== Oryctolagus cuniculus Lactoylglutathione lyase (GLO1) ==

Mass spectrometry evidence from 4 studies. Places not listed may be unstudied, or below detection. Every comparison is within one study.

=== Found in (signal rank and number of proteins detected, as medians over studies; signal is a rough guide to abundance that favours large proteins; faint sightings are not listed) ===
seminal plasma | rank 230 of 460 (1 study)
heart left ventricle | rank 710 of 4300 (1 study)
liver | rank 510 of 1100 (1 study)

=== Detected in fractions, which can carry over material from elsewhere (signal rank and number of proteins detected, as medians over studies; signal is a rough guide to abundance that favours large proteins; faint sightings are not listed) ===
brain, extracellular vesicles | rank 370 of 1600 (1 study)